== glyA, Serine hydroxymethyltransferase, Francisella tularensis ==

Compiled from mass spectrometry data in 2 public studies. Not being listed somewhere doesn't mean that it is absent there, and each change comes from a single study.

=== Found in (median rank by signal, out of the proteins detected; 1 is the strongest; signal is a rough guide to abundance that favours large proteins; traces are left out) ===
* cultured cells: rank 130 of 1300 (1 study)

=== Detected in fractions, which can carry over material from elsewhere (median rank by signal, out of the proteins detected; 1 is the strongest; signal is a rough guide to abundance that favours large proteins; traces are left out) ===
* cultured cells, membranes: rank 320 of 1100 (1 study)

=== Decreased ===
* lpxD1 null mutant vs wild type, both at 18 °C [membrane-enriched fraction of Francisella tularensis subsp. novicida U112 cultures]: 1.8x (n=3)